== Proteus mirabilis Biosynthetic arginine decarboxylase (speA) ==

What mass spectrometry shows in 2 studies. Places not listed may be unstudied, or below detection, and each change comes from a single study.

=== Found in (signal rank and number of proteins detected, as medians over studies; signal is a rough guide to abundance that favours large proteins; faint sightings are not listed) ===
* cultured cells  no. 200 of 1700 (1 study)
* biofilm (Proteus mirabilis with Escherichia coli with Enterococcus faecalis)  no. 490 of 5700 (1 study)
* biofilm (Proteus mirabilis with Escherichia coli)  no. 480 of 5300 (1 study)
* biofilm (Proteus mirabilis with Enterococcus faecalis)  no. 580 of 5000 (1 study)